Arfgap1, ADP-ribosylation factor GTPase-activating protein 1 in Rattus norvegicus [Q62848]

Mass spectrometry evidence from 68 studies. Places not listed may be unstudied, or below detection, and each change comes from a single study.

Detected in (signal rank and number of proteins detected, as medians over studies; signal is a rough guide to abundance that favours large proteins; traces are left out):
  frontal cortex	#530 of 5800 (2 studies, 520 to 540)
  visual cortex	#380 of 1900 (1 study)
  nucleus accumbens	#780 of 5900 (2 studies, 510 to 1000)
  medial amygdala	#800 of 4500 (1 study)
  medial prefrontal cortex	#810 of 4500 (1 study)
  hippocampus	#830 of 4200 (10 studies, middle half 730 to 1300)
  lateral septum	#1000 of 3800 (1 study)
  INS-1E cells	#1500 of 6300 (2 studies, 1200 to 1800)
  neocortex	#1100 of 3300 (1 study)
  INS-1 832/13 cells	#1200 of 3200 (1 study)
  RCS cells	#1200 of 3400 (1 study)
  astrocytes	#1300 of 3700 (1 study)
  cardiomyocytes	#1300 of 3500 (4 studies, 880 to 1800)
  cerebellum molecular layer	#1500 of 5100 (1 study)
  primitive heart tube	#1900 of 7100 (1 study)
  INS-1 cells	#1600 of 5000 (1 study)
  brain	#1300 of 3000 (8 studies, middle half 1200 to 1800)
  cortical neurons	#1600 of 4700 (1 study)
  bone marrow mesenchymal stromal cells	#2100 of 7300 (1 study)
  submandibular gland	#1800 of 4700 (1 study)
  cardiac fibroblasts	#1400 of 2800 (1 study)
  liver	#1600 of 3500 (9 studies, middle half 1300 to 2000)
  neurointermediate lobe of pituitary	#2400 of 7400 (2 studies, 2300 to 2500)
  heart primordium	#2500 of 7200 (1 study)
  prostate	#1900 of 3900 (1 study)
  PC12 cells	#1600 of 2700 (2 studies, 1200 to 2000)
  left atrium	#2400 of 5600 (1 study)
  cerebellar white matter	#2200 of 4900 (1 study)
  R28 cells	#2100 of 4200 (1 study)
  atrial cardiomyocytes	#2200 of 4400 (1 study)
  cerebral cortex	#2100 of 3900 (1 study)
  cultured neuronal cells	#2700 of 6300 (1 study)
  NR8383 cells	#2700 of 6000 (1 study)
  testis	#1900 of 2800 (1 study)
  kidney	#2500 of 5100 (4 studies, 1800 to 3300)
  right atrium	#2800 of 5700 (1 study)
  spinal cord	#2900 of 5500 (4 studies, 1100 to 4300)
  Sertoli cells	#2600 of 4400 (1 study)
  left ventricle	#3100 of 5400 (1 study)
  spermatocytes	#2900 of 4300 (1 study)
  heart	#3600 of 6500 (2 studies, 3100 to 4000)
  right ventricle	#3200 of 5300 (1 study)
  spermatids	#2900 of 4200 (1 study)
  trigeminal ganglion	#3100 of 4800 (1 study)

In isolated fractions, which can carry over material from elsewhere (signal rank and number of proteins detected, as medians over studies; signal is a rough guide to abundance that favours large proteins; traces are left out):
  frontal cortex, synaptosomes	#530 of 6700 (1 study)
  hippocampus, synaptoneurosomes	#410 of 3800 (1 study)
  INS-1E cells, membranes	#1600 of 9300 (1 study)
  INS-1E cells, nucleus	#2000 of 9300 (1 study)
  L6 myoblasts, membranes	#1900 of 6200 (1 study)

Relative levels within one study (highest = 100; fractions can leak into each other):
  left atrium 100, right atrium 62, left ventricle 49, right ventricle 37
  brain 100, kidney 38, liver 29, spleen 18, down to lung 9
  fractions of INS-1E cells: membranes 100, whole 90, nucleus 44, cytoplasm 17

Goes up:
  pork protein diet vs casein diet — liver of male Sprague-Dawley rats — 2.2x (n=10)

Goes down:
  7-day myotubes vs undifferentiated myoblasts — membrane-enriched fraction of rat L6 myoblast cell line differentiated into myotubes — 1.3x (n=3)

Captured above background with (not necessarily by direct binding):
  PDE3A1-mCherry pull-down vs mCherry alone — RFP-Trap pull-downs from neonatal rat ventricular myocytes — quantified only in PDE3A1 bait (n=3)

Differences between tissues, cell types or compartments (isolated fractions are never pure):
  cytoplasm vs total lysate — Rattus norvegicus INS-1E cells — 6.8x lower (n=3)
  kidney vs lung — Rattus norvegicus — 3.4x higher (n=8, technical repeats)
  left atrium vs left ventricle — heart tissue of rats — 2x higher (n=3)
  liver vs brain — Rattus norvegicus — 3.5x lower (n=8, technical repeats)